## SAOUHSC_03045, Cold shock protein CspA in Staphylococcus aureus [Q2FUQ9]

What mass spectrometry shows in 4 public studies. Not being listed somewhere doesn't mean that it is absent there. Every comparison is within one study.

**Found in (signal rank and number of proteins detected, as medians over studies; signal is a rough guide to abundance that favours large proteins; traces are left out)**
cultured cells — no. 860 of 1600 (3 studies, 670 to 950)

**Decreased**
Staphylococcus aureus USA300 JE2 strains grown in Mueller-Hinton broth; monensin-resistant mutant 1 vs susceptible parent strain: 2.1-fold (n=2)
Staphylococcus aureus NCTC 8325 cultures in exponential growth phase; 3.13 µM I16 vs DMSO, exponential phase: 1.9-fold (n=3)